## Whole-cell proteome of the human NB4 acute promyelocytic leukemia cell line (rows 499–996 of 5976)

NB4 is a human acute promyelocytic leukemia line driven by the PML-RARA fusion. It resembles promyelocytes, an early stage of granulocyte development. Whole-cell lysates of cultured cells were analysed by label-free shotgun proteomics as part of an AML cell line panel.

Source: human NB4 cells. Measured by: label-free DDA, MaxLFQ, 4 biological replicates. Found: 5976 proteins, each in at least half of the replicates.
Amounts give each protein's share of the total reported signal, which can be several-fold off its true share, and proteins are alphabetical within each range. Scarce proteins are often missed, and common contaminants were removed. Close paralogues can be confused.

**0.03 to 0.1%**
• ABCF1
• ADK
• AGPS
• AIFM1
• ANP32B
• AP1B1
• API5
• APRT
• ARPC4
• ARPC5
• ATP5PB
• ATP5PD
• B2M
• Mitochondrial dicarboxylate carrier (B4DLN1)
• BCAP31
• BCLAF1
• BTF3
• BUB3
• BZW1
• BZW2
• CAPN1
• CAPRIN1
• CBX5
• CCAR2
• CDC5L
• CKAP5
• CNPY2
• COMT
• COPB2
• CORO1C
• COX5A
• CPNE1
• CSDE1
• CTBP1
• CYB5B
• CYB5R3
• CYTL1
• DBI
• DDX18
• DEK
• DKC1
• DNAJA2
• DNM1L
• DNM2
• DOCK8
• DPP3
• ECHS1
• EEA1
• EIF3E
• EIF3F
• EIF3J
• ERH
• ESD
• ESYT2
• FARSA
• FKBP1A
• G3BP1
• G3BP2
• GRK2
• GRPEL1
• GRWD1
• GSPT1
• H2BC21/H2BC11/H2BC3/…
• H3C1
• HCFC1
• HINT1
• HK2
• HP1BP3
• HUWE1
• IDH1
• IDH3A
• IPO4
• IPO7
• ITGB2
• ITPR2
• KIF5B
• LARS1
• LETM1
• LIG1
• LRRFIP1
• LYAR
• MAPRE1
• MNDA
• MOGS
• MTA2
• MYO1G
• NAA15
• NAT10
• NHERF1
• NPEPPS
• NSFL1C
• NUCB2
• NUP205
• PDCD11
• PDS5B
• PFKL
• PLIN3
• PNN
• PRMT1
• PSMA6
• PSMC1
• PSMC3
• PSMC4
• PSMC6
• PSMD13
• PSMD3
• PSMD7
• RAD23B
• RARS1
• RBM14
• RCC1
• RECQL
• RPL14
• RPL21
• RPL22
• RPL27
• RPL28
• RPL29
• RPL30
• RPL31
• RPL32
• RPL34
• RPS15
• RPS23
• RPS27
• RPS28
• RRBP1
• RSL1D1
• RTCB
• S100A4
• SERPINH1
• SF3A3
• SH3BGRL3
• SKP1
• SLIRP
• SMARCC1
• SMARCC2
• SMC4
• SMCHD1
• SNRNP70
• SNRPD2
• SRP9
• SRSF2
• SRSF9
• SSBP1
• STRAP
• SUMO2
• TOMM70
• TPD52L2
• TRAP1
• TUBB8/TUBB8B
• U2AF1
• U2AF2
• UBR4
• UGGT1
• UPF1
• UQCRC1
• UQCRC2
• VDAC3
• YWHAH
• ZC3HAV1

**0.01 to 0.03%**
• ABCF2
• ABRACL
• ACAA2
• ACACA
• ACADVL
• ACAT2
• ACP1
• ACTL6A
• ADAR
• ADH5
• ADSL
• ADSS2
• AIMP1
• AIMP2
• AIP
• AKR1B1
• ALDOC
• ANXA11
• ANXA5
• ANXA7
• AP2A1
• APEH
• APMAP
• ARCN1
• ARF4
• ARHGAP1
• ARPC3
• ATL3
• ATP1B3
• ATP5F1C
• ATP5PO
• ATP6V1A
• ATXN10
• ATXN2L
• BAG6
• BCCIP
• BID
• BLMH
• BOLA2
• BRIX1
• CAPZA2
• CCAR1
• CD44
• CDK1
• CDV3
• CHORDC1
• CIAPIN1
• CIP29
• CLTA
• CNOT1
• COLGALT1
• CORO7
• COTL1
• COX5B
• CPSF6
• CPT1A
• CSNK2A1/CSNK2A3
• CSTB
• CTPS1
• CTSD
• CYCS
• DBNL
• DCTN1
• DCTN2
• DDX19A
• DDX46
• DDX6
• DHX30
• DLAT
• DNAJC8
• DOCK2
• DRG1
• ECH1
• ECPAS
• EDC4
• EDF1
• EFHD2
• EHD1
• EIF1
• EIF1AY
• EIF2A
• EIF3D
• EIF3H
• EIF3M
• EIF4E
• EIF4G2
• EIF5
• EIF6
• ELMO1
• EPB41L2
• EPX
• ERO1A
• ERP44
• EXOSC10
• FABP5
• FAU
• FKBP3
• FKBP5
• FLII
• FUBP3
• FXR1
• GATD3
• GFPT1
• GLO1
• GLOD4
• GLS
• GNL3
• GOT1
• GRB2
• GTPBP4
• GTSF1
• H2AC21
• H2AX
• H3-3A
• HDAC1
• HEATR1
• HLA-A
• HMGB3
• HMGCS1
• HMGN1
• HNRNPUL1
• HPCAL1
• HPRT1
• HSP90AB2P
• HTATSF1
• IARS2
• IGF2BP3
• IGF2R
• IMPDH1
• IRF2BP2
• KEAP1
• KIF11
• KPNA3
• LAMP1
• LAMP2
• LARP1
• LBR
• LMAN1
• LMAN2
• LMNB2
• LONP1
• LRPAP1
• LRRC47
• LTA4H
• MACF1
• MANF
• MAPK1
• MDC1
• MDN1
• METAP1
• MLEC
• MRE11
• MSH2
• MT-CO2
• MT2A/MT1G
• MTDH
• MTHFD2
• MTREX
• MYCBP2
• MYO1F
• NACA
• NAMPT
• NAP1L4
• NARS1
• NCAPD2
• NDUFS1
• NDUFS3
• NOMO2/NOMO3
• NOP2
• NSF
• NUDT21
• NUP133
• NUP153
• NUP155
• NUP214
• NUP98
• NUTF2
• OGDH
• OPA1
• OTUB1
• P4HA1
• PABPC4
• PABPN1/BCL2L2
• PCMT1
• PCNP
• PDAP1
• PDCD4
• PDHA1
• PDHB
• PES1
• PFAS
• PGAM5
• PGM1
• PIN1
• PLEK
• PMPCA
• PNPT1
• POLR2A
• POLR2B
• PPP2CA
• PPP3CA
• PPP5C
• PRCP
• PRDX5
• PREP
• PRKCD
• PRPF4
• PRPF40A
• PRPF6
• PRPS1
• PRRC2C
• PSMA2
• PSMA3
• PSMA4
• PSMB1
• PSMB7
• PSMC2
• PSMC5
• PSMD12
• PSMD6
• PSME2
• PSME3
• PSPC1
• PTPN11
• PTPRC
• PUF60
• PUM3
• PYCARD
• RAB10
• RAB14
• RAC1
• RAD50
• RBM25
• RBM28
• RBM39
• RBM4
• RBM8A
• RHOG
• RIF1
• RPA1
• RPL35A
• RPL36
• RPS10
• RPS24
• RPS29
• RPS6KA1
• RRP12
• RTN4
• RTRAF
• SACM1L
• SAFB
• SAFB2
• SAP18
• SART1
• SART3
• SCP2
• SEC23B
• SEC31A
• SEC61A1
• SEPTIN2
• SEPTIN6
• SEPTIN7
• SEPTIN9
• SF1
• SLC25A5
• SMARCA4
• SMC2
• SMU1
• SNRPA
• SNRPA1
• SNRPB2
• SNRPD1
• SNRPD3
• SNU13
• SNX3
• SOD2
• SON
• SORD
• SRM
• SRP68
• SRP72
• SSR4
• STAT1
• STK26
• STT3A
• STT3B
• SUCLA2
• SUGT1
• SUPT6H
• SYMPK
• TARDBP
• TBCA
• TBRG4
• TCERG1
• TCOF1
• TECR
• TFAM
• THOC2
• TIMM44
• TMED10
• TMX1
• TNPO1
• TNPO3
• TOR1AIP1
• TP53
• TRA2B
• TRIM25
• TSN
• TUBA4A
• TUBB6
• TWF2
• TXNDC12
• TXNL1
• TXNRD1
• U2SURP
• UBA2
• UBAP2L
• UBE2I
• UBE2K
• UBE2M
• UBE2V1
• UBTF
• UBXN7
• UGP2
• USO1
• USP14
• USP5
• USP7
• VAT1
• VBP1
• VCL
• VRK1
• WARS1
• XPO5
• XRN2
• ZC3H15
• ZNF207